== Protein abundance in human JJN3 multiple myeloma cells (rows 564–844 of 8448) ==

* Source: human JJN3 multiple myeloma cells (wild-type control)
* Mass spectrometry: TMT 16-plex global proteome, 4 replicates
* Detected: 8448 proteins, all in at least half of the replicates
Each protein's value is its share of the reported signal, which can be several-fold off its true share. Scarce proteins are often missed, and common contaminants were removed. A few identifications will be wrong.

rank,gene name,accession,description,share (%)
564,IGF2BP3,O00425,Insulin-like growth factor 2 mRNA-binding protein 3,0.037
565,PPP6R3,Q5H9R7,Serine/threonine-protein phosphatase 6 regulatory subunit 3,0.037
566,FKBP4,Q02790,Peptidyl-prolyl cis-trans isomerase FKBP4,0.036
567,TCERG1,O14776,Transcription elongation regulator 1,0.036
568,HNRNPF,P52597,Heterogeneous nuclear ribonucleoprotein F,0.036
569,RHOT2,Q8IXI1,Mitochondrial Rho GTPase 2,0.036
570,SQOR,Q9Y6N5,"Sulfide:quinone oxidoreductase, mitochondrial",0.036
571,FTSJ3,Q8IY81,pre-rRNA 2'-O-ribose RNA methyltransferase FTSJ3,0.036
572,UGDH,O60701,UDP-glucose 6-dehydrogenase,0.036
573,ANXA5,P08758,Annexin A5,0.036
574,HK2,P52789,Hexokinase-2,0.036
575,TRIP11,Q15643,Thyroid receptor-interacting protein 11,0.036
576,LARP1,Q6PKG0,La-related protein 1,0.036
577,XRN1,Q8IZH2,5'-3' exoribonuclease 1,0.036
578,CDK6,Q00534,Cyclin-dependent kinase 6,0.036
579,PSMD4,Q5VWC4,26S proteasome non-ATPase regulatory subunit 4,0.036
580,ANXA2/ANXA2P2,P07355,Annexin A2,0.036
581,SEPTIN7,Q16181,Septin-7,0.036
582,CDC42BPA,Q5VT25,Serine/threonine-protein kinase MRCK alpha,0.036
583,SERPINB9,P50453,Serpin B9,0.036
584,SPAG9,O60271,C-Jun-amino-terminal kinase-interacting protein 4,0.036
585,SRSF1,Q07955,Serine/arginine-rich splicing factor 1,0.036
586,XRN2,Q9H0D6,5'-3' exoribonuclease 2,0.036
587,STRAP,Q9Y3F4,Serine-threonine kinase receptor-associated protein,0.036
588,PCCB,P05166,"Propionyl-CoA carboxylase beta chain, mitochondrial",0.036
589,SPTBN2,O15020,"Spectrin beta chain, non-erythrocytic 2",0.036
590,DDX24,Q9GZR7,ATP-dependent RNA helicase DDX24,0.036
591,ASCC3,Q8N3C0,Activating signal cointegrator 1 complex subunit 3,0.036
592,OSBP,P22059,Oxysterol-binding protein 1,0.036
593,ANKRD17,O75179,Ankyrin repeat domain-containing protein 17,0.035
594,SHMT2,P34897,"Serine hydroxymethyltransferase, mitochondrial",0.035
595,FH,P07954,"Fumarate hydratase, mitochondrial",0.035
596,AQR,O60306,RNA helicase aquarius,0.035
597,HSD17B10,Q99714,3-hydroxyacyl-CoA dehydrogenase type-2,0.035
598,HMGN5,P82970,High mobility group nucleosome-binding domain-containing protein 5,0.035
599,DARS1,P14868,"Aspartate--tRNA ligase, cytoplasmic",0.035
600,CARMIL1,Q5VZK9,F-actin-uncapping protein LRRC16A,0.035
601,RPL23A,P62750,Large ribosomal subunit protein uL23,0.035
602,HNRNPAB,Q99729,Heterogeneous nuclear ribonucleoprotein A/B,0.035
603,SERPINH1,P50454,Serpin H1,0.035
604,THOC2,Q8NI27,THO complex subunit 2,0.035
605,ANK3,Q12955,Ankyrin-3,0.035
606,SMARCC2,Q8TAQ2,SWI/SNF complex subunit SMARCC2,0.035
607,RPS2,P15880,Small ribosomal subunit protein uS5,0.035
608,VAPA,Q9P0L0,Vesicle-associated membrane protein-associated protein A,0.035
609,DDX19A,Q9NUU7,ATP-dependent RNA helicase DDX19A,0.035
610,PSMD3,O43242,26S proteasome non-ATPase regulatory subunit 3,0.035
611,TCEA1,P23193,Transcription elongation factor A protein 1,0.035
612,YTHDC2,Q9H6S0,3'-5' RNA helicase YTHDC2,0.035
613,RPL18,Q07020,Large ribosomal subunit protein eL18,0.035
614,LIG3,P49916,DNA ligase 3,0.035
615,PSMC4,P43686,26S proteasome regulatory subunit 6B,0.035
616,MAP2K1,Q02750,Dual specificity mitogen-activated protein kinase kinase 1,0.035
617,PAICS,P22234,Bifunctional phosphoribosylaminoimidazole carboxylase/phosphoribosylaminoimidazole succinocarboxamide synthetase,0.034
618,DHX30,Q7L2E3,ATP-dependent RNA helicase DHX30,0.034
619,WTAP,Q15007,Pre-mRNA-splicing regulator WTAP,0.034
620,HDLBP,Q00341,Vigilin,0.034
621,RPRD2,Q5VT52,Regulation of nuclear pre-mRNA domain-containing protein 2,0.034
622,MOV10,Q9HCE1,Helicase MOV-10,0.034
623,MRE11,P49959,Double-strand break repair protein MRE11,0.034
624,RACK1,P63244,Small ribosomal subunit protein RACK1,0.034
625,TTF2,Q9UNY4,Transcription termination factor 2,0.034
626,EIF3D,O15371,Eukaryotic translation initiation factor 3 subunit D,0.034
627,BMS1,Q14692,Ribosome biogenesis protein BMS1 homolog,0.034
628,AFG3L2,Q9Y4W6,Mitochondrial inner membrane m-AAA protease component AFG3L2,0.034
629,CHMP4B,Q9H444,Charged multivesicular body protein 4b,0.034
630,TSR1,Q2NL82,Pre-rRNA-processing protein TSR1 homolog,0.034
631,UBE2C,O00762,Ubiquitin-conjugating enzyme E2 C,0.034
632,SSRP1,Q08945,FACT complex subunit SSRP1,0.034
633,PYGB,P11216,"Glycogen phosphorylase, brain form",0.034
634,MMUT,P22033,"Methylmalonyl-CoA mutase, mitochondrial",0.034
635,SOD1,P00441,Superoxide dismutase [Cu-Zn],0.034
636,UBE2O,Q9C0C9,(E3-independent) E2 ubiquitin-conjugating enzyme,0.034
637,NAMPT,P43490,Nicotinamide phosphoribosyltransferase,0.034
638,ZZEF1,O43149,Zinc finger ZZ-type and EF-hand domain-containing protein 1,0.034
639,RPL8,P62917,Large ribosomal subunit protein uL2,0.034
640,ERAP1,Q9NZ08,Endoplasmic reticulum aminopeptidase 1,0.034
641,TAPBPL,Q9BX59,Tapasin-related protein,0.034
642,RBM25,P49756,RNA-binding protein 25,0.034
643,GIGYF2,Q6Y7W6,GRB10-interacting GYF protein 2,0.033
644,H1-2,P16403,Histone H1.2,0.033
645,WDR43,Q15061,WD repeat-containing protein 43,0.033
646,PITPNB,P48739,Phosphatidylinositol transfer protein beta isoform,0.033
647,MCM2,P49736,DNA replication licensing factor MCM2,0.033
648,CLASP1,Q7Z460,CLIP-associating protein 1,0.033
649,CASP1,P29466,Caspase-1,0.033
650,IGF2R,P11717,Cation-independent mannose-6-phosphate receptor,0.033
651,HNRNPDL,O14979,Heterogeneous nuclear ribonucleoprotein D-like,0.033
652,TMT1A,Q9H8H3,Thiol S-methyltransferase TMT1A,0.033
653,RPL23,P62829,Large ribosomal subunit protein uL14,0.033
654,BCAT2,O15382,"Branched-chain-amino-acid aminotransferase, mitochondrial",0.033
655,HTATSF1,O43719,17S U2 SnRNP complex component HTATSF1,0.033
656,SIN3A,Q96ST3,Paired amphipathic helix protein Sin3a,0.033
657,RPL14,P50914,Large ribosomal subunit protein eL14,0.033
658,ZNF638,Q14966,Zinc finger protein 638,0.033
659,CACYBP,Q9HB71,Calcyclin-binding protein,0.033
660,PPP1CA,P62136,Serine/threonine-protein phosphatase PP1-alpha catalytic subunit,0.033
661,CLPX,O76031,"ATP-dependent clpX-like chaperone, mitochondrial",0.033
662,SUN2,Q9UH99,SUN domain-containing protein 2,0.033
663,SMC4,Q9NTJ3,Structural maintenance of chromosomes protein 4,0.033
664,SF1,Q15637,Splicing factor 1,0.033
665,ATP1B3,P54709,Sodium/potassium-transporting ATPase subunit beta-3,0.033
666,HINT1,P49773,Adenosine 5'-monophosphoramidase HINT1,0.033
667,WDHD1,O75717,WD repeat and HMG-box DNA-binding protein 1,0.033
668,BCLAF1,Q9NYF8,Bcl-2-associated transcription factor 1,0.033
669,AIMP1,Q12904,Aminoacyl tRNA synthase complex-interacting multifunctional protein 1,0.033
670,ST14,Q9Y5Y6,Suppressor of tumorigenicity 14 protein,0.033
671,GSPT1,P15170,Eukaryotic peptide chain release factor GTP-binding subunit ERF3A,0.033
672,ZAP70,P43403,Tyrosine-protein kinase ZAP-70,0.033
673,SMG1,Q96Q15,Serine/threonine-protein kinase SMG1,0.033
674,IPO7,O95373,Importin-7,0.033
675,ACO2,Q99798,"Aconitate hydratase, mitochondrial",0.033
676,RASAL3,Q86YV0,RAS protein activator like-3,0.033
677,SCFD1,Q8WVM8,Sec1 family domain-containing protein 1,0.033
678,DNAJA1,P31689,DnaJ homolog subfamily A member 1,0.033
679,PRPF3,O43395,U4/U6 small nuclear ribonucleoprotein Prp3,0.033
680,RPS9,P46781,Small ribosomal subunit protein uS4,0.033
681,FAM98B,Q52LJ0,Protein FAM98B,0.033
682,USP9X,Q93008,Ubiquitin carboxyl-terminal hydrolase 9X,0.033
683,SCYL1,Q96KG9,N-terminal kinase-like protein,0.033
684,PYCARD,Q9ULZ3,Apoptosis-associated speck-like protein containing a CARD,0.033
685,NUP160,Q12769,Nuclear pore complex protein Nup160,0.033
686,MACROH2A1,O75367,Core histone macro-H2A.1,0.032
687,PSME3,P61289,Proteasome activator complex subunit 3,0.032
688,SET/SETSIP,Q01105,Protein SET,0.032
689,NAT10,Q9H0A0,RNA cytidine acetyltransferase,0.032
690,PRPF6,O94906,Pre-mRNA-processing factor 6,0.032
691,G6PD,P11413,Glucose-6-phosphate 1-dehydrogenase,0.032
692,CPOX,P36551,"Oxygen-dependent coproporphyrinogen-III oxidase, mitochondrial",0.032
693,RAD21,O60216,Double-strand-break repair protein rad21 homolog,0.032
694,RECQL,P46063,ATP-dependent DNA helicase Q1,0.032
695,HCLS1,P14317,Hematopoietic lineage cell-specific protein,0.032
696,YBX1,P67809,Y-box-binding protein 1,0.032
697,USP24,Q9UPU5,Ubiquitin carboxyl-terminal hydrolase 24,0.032
698,TRIP12,Q14669,E3 ubiquitin-protein ligase TRIP12,0.032
699,PWP2,Q15269,Periodic tryptophan protein 2 homolog,0.032
700,DYNC1LI1,Q9Y6G9,Cytoplasmic dynein 1 light intermediate chain 1,0.032
701,WASHC5,Q12768,WASH complex subunit 5,0.032
702,PNPT1,Q8TCS8,"Polyribonucleotide nucleotidyltransferase 1, mitochondrial",0.032
703,ZC3HAV1,Q7Z2W4,Zinc finger CCCH-type antiviral protein 1,0.032
704,STK10,O94804,Serine/threonine-protein kinase 10,0.032
705,NBAS,A2RRP1,NBAS subunit of NRZ tethering complex,0.032
706,RFTN1,Q14699,Raftlin,0.032
707,TXNL1,O43396,Thioredoxin-like protein 1,0.032
708,EIF4A1,P60842,Eukaryotic initiation factor 4A-I,0.032
709,COPG1,Q9Y678,Coatomer subunit gamma-1,0.032
710,RPLP2,P05387,Large ribosomal subunit protein P2,0.032
711,SRP72,O76094,Signal recognition particle subunit SRP72,0.032
712,EPS15L1,Q9UBC2,Epidermal growth factor receptor substrate 15-like 1,0.032
713,RSF1,Q96T23,Remodeling and spacing factor 1,0.031
714,MYL12A/MYL12B,P19105,Myosin regulatory light chain 12A,0.031
715,CUL1,Q13616,Cullin-1,0.031
716,DPYSL2,Q16555,Dihydropyrimidinase-related protein 2,0.031
717,ACTG1,P63261,"Actin, cytoplasmic 2",0.031
718,LONP1,P36776,"Lon protease homolog, mitochondrial",0.031
719,AHCY,P23526,Adenosylhomocysteinase,0.031
720,TRMT10C,Q7L0Y3,tRNA methyltransferase 10 homolog C,0.031
721,PPP1R10,Q96QC0,Serine/threonine-protein phosphatase 1 regulatory subunit 10,0.031
722,CDK1,P06493,Cyclin-dependent kinase 1,0.031
723,HDGF,P51858,Hepatoma-derived growth factor,0.031
724,PRPF19,Q9UMS4,Pre-mRNA-processing factor 19,0.031
725,TKFC,Q3LXA3,Triokinase/FMN cyclase,0.031
726,RPLP1,P05386,Large ribosomal subunit protein P1,0.031
727,HDAC1,Q13547,Histone deacetylase 1,0.031
728,RBM14,Q96PK6,RNA-binding protein 14,0.031
729,ADSS2,P30520,Adenylosuccinate synthetase isozyme 2,0.031
730,AFG2A,Q8NB90,ATPase family gene 2 protein homolog A,0.031
731,INTS1,Q8N201,Integrator complex subunit 1,0.031
732,PITRM1,Q5JRX3,"Presequence protease, mitochondrial",0.031
733,SLTM,Q9NWH9,SAFB-like transcription modulator,0.031
734,NAA25,Q14CX7,"N-alpha-acetyltransferase 25, NatB auxiliary subunit",0.031
735,EXOSC10,Q01780,Exosome complex component 10,0.031
736,NRDC,O43847,Nardilysin,0.031
737,DNAJC2,Q99543,DnaJ homolog subfamily C member 2,0.031
738,SLC25A24,Q6NUK1,Mitochondrial adenyl nucleotide antiporter SLC25A24,0.031
739,RAB11FIP1,Q6WKZ4,Rab11 family-interacting protein 1,0.031
740,SARS1,P49591,"Serine--tRNA ligase, cytoplasmic",0.031
741,TBC1D4,O60343,TBC1 domain family member 4,0.031
742,ARFGEF1,Q9Y6D6,Brefeldin A-inhibited guanine nucleotide-exchange protein 1,0.031
743,LYAR,Q9NX58,Cell growth-regulating nucleolar protein,0.031
744,CUL4B,Q13620,Cullin-4B,0.031
745,GPHN,Q9NQX3,Gephyrin,0.031
746,GID8,Q9NWU2,Glucose-induced degradation protein 8 homolog,0.031
747,CSNK2B,P67870,Casein kinase II subunit beta,0.03
748,KDM3B,Q7LBC6,Lysine-specific demethylase 3B,0.03
749,DDX23,Q9BUQ8,Probable ATP-dependent RNA helicase DDX23,0.03
750,MTMR10,Q9NXD2,Myotubularin-related protein 10,0.03
751,EIF4B,P23588,Eukaryotic translation initiation factor 4B,0.03
752,SMARCA2,P51531,SWI/SNF-related matrix-associated actin-dependent regulator of chromatin subfamily A member 2,0.03
753,EIF3C/EIF3CL,Q99613,Eukaryotic translation initiation factor 3 subunit C,0.03
754,ITGB2,P05107,Integrin beta-2,0.03
755,LY75,O60449,Lymphocyte antigen 75,0.03
756,USP5,P45974,Ubiquitin carboxyl-terminal hydrolase 5,0.03
757,CLIC4,Q9Y696,Chloride intracellular channel protein 4,0.03
758,EIF3J,O75822,Eukaryotic translation initiation factor 3 subunit J,0.03
759,TMOD3,Q9NYL9,Tropomodulin-3,0.03
760,COG3,Q96JB2,Conserved oligomeric Golgi complex subunit 3,0.03
761,NDUFA8,P51970,NADH dehydrogenase [ubiquinone] 1 alpha subcomplex subunit 8,0.03
762,IK,Q13123,Protein Red,0.03
763,FHOD1,Q9Y613,FH1/FH2 domain-containing protein 1,0.03
764,NOL8,Q76FK4,Nucleolar protein 8,0.03
765,NHERF1,O14745,Na(+)/H(+) exchange regulatory cofactor NHE-RF1,0.03
766,DPYD,Q12882,Dihydropyrimidine dehydrogenase [NADP(+)],0.03
767,PC,P11498,"Pyruvate carboxylase, mitochondrial",0.03
768,DNAJA2,O60884,DnaJ homolog subfamily A member 2,0.03
769,GMPS,P49915,GMP synthase [glutamine-hydrolyzing],0.03
770,LMO7,Q8WWI1,LIM domain only protein 7,0.03
771,CTNNBL1,Q8WYA6,Beta-catenin-like protein 1,0.03
772,EPB41,P11171,Protein 4.1,0.03
773,POLR2B,P30876,DNA-directed RNA polymerase II subunit RPB2,0.03
774,DDX3X,O00571,ATP-dependent RNA helicase DDX3X,0.03
775,SOD2,P04179,"Superoxide dismutase [Mn], mitochondrial",0.03
776,HPCAL1/HPCA,P37235,Hippocalcin-like protein 1,0.03
777,RRP1B,Q14684,Ribosomal RNA processing protein 1 homolog B,0.03
778,PPP1R12A,O14974,Protein phosphatase 1 regulatory subunit 12A,0.03
779,FAM114A2,Q9NRY5,Protein FAM114A2,0.03
780,PFKM,P08237,"ATP-dependent 6-phosphofructokinase, muscle type",0.03
781,METAP2,P50579,Methionine aminopeptidase 2,0.03
782,ACTR2,P61160,Actin-related protein 2,0.03
783,SAMD9L,Q8IVG5,Sterile alpha motif domain-containing protein 9-like,0.03
784,ETFB,P38117,Electron transfer flavoprotein subunit beta,0.029
785,PCBP1,Q15365,Poly(rC)-binding protein 1,0.029
786,SPECC1,Q5M775,Cytospin-B,0.029
787,NUP133,Q8WUM0,Nuclear pore complex protein Nup133,0.029
788,ANP32A,P39687,Acidic leucine-rich nuclear phosphoprotein 32 family member A,0.029
789,STAU2,Q9NUL3,Double-stranded RNA-binding protein Staufen homolog 2,0.029
790,TJP2,Q9UDY2,Tight junction protein 2,0.029
791,CEP170,Q5SW79,Centrosomal protein of 170 kDa,0.029
792,KMT2A,Q03164,Histone-lysine N-methyltransferase 2A,0.029
793,BRD4,O60885,Bromodomain-containing protein 4,0.029
794,PGM2,Q96G03,Phosphopentomutase,0.029
795,SKIC2,Q15477,Superkiller complex protein 2,0.029
796,GFPT1,Q06210,Glutamine--fructose-6-phosphate aminotransferase [isomerizing] 1,0.029
797,PARK7,Q99497,Parkinson disease protein 7,0.029
798,RBM15,Q96T37,RNA-binding protein 15,0.029
799,CDK12,Q9NYV4,Cyclin-dependent kinase 12,0.029
800,CORO1C,Q9ULV4,Coronin-1C,0.029
801,UTRN,P46939,Utrophin,0.029
802,PAPSS1,O43252,Bifunctional 3'-phosphoadenosine 5'-phosphosulfate synthase 1,0.029
803,RBM27,Q9P2N5,RNA-binding protein 27,0.029
804,ZMYND8,Q9ULU4,MYND-type zinc finger-containing chromatin reader ZMYND8,0.029
805,HMGCL,P35914,"Hydroxymethylglutaryl-CoA lyase, mitochondrial",0.029
806,NUSAP1,Q9BXS6,Nucleolar and spindle-associated protein 1,0.029
807,RCC2,Q9P258,Protein RCC2,0.029
808,RCC1,P18754,Regulator of chromosome condensation,0.029
809,EIF4G3,A0A8I5KV92,Eukaryotic translation initiation factor 4 gamma 3,0.029
810,SART1,O43290,U4/U6.U5 tri-snRNP-associated protein 1,0.029
811,STAT5B/STAT5A,P51692,Signal transducer and activator of transcription 5B,0.029
812,RAP1GDS1,P52306,Rap1 GTPase-GDP dissociation stimulator 1,0.029
813,CUL3,Q13618,Cullin-3,0.029
814,SF3B3,Q15393,Splicing factor 3B subunit 3,0.029
815,THUMPD1,Q9NXG2,THUMP domain-containing protein 1,0.029
816,SEC16A,O15027,Protein transport protein Sec16A,0.029
817,PFAS,O15067,Phosphoribosylformylglycinamidine synthase,0.029
818,PTK2B,Q14289,Protein-tyrosine kinase 2-beta,0.029
819,SNRNP70,P08621,U1 small nuclear ribonucleoprotein 70 kDa,0.029
820,RPS10,A0A1W2PQS6,,0.029
821,STAG2,Q8N3U4,Cohesin subunit SA-2,0.029
822,AP2A1,O95782,AP-2 complex subunit alpha-1,0.028
823,URB1,O60287,Nucleolar pre-ribosomal-associated protein 1,0.028
824,APEX1,P27695,DNA repair nuclease/redox regulator APEX1,0.028
825,ZC3H18,Q86VM9,Zinc finger CCCH domain-containing protein 18,0.028
826,FEN1,P39748,Flap endonuclease 1,0.028
827,BRIX1,Q8TDN6,Ribosome biogenesis protein BRX1 homolog,0.028
828,NOC3L,Q8WTT2,Nucleolar complex protein 3 homolog,0.028
829,PI4KA,P42356,Phosphatidylinositol 4-kinase alpha,0.028
830,UTP14A,Q9BVJ6,U3 small nucleolar RNA-associated protein 14 homolog A,0.028
831,LRBA,P50851,Lipopolysaccharide-responsive and beige-like anchor protein,0.028
832,MYO1C,O00159,Unconventional myosin-Ic,0.028
833,NFRKB,Q6P4R8,Nuclear factor related to kappa-B-binding protein,0.028
834,GEMIN5,Q8TEQ6,Gem-associated protein 5,0.028
835,ELAC2,Q9BQ52,Zinc phosphodiesterase ELAC protein 2,0.028
836,FAS,P25445,Tumor necrosis factor receptor superfamily member 6,0.028
837,USO1,O60763,General vesicular transport factor p115,0.028
838,KPNA2,P52292,Importin subunit alpha-1,0.028
839,RPS3,P23396,Small ribosomal subunit protein uS3,0.028
840,SF3A3,Q12874,Splicing factor 3A subunit 3,0.028
841,WASHC2A,Q641Q2,WASH complex subunit 2A,0.028
842,COPZ1,P61923,Coatomer subunit zeta-1,0.028
843,HMGN3,Q15651,High mobility group nucleosome-binding domain-containing protein 3,0.028
844,ZFR,Q96KR1,Zinc finger RNA-binding protein,0.028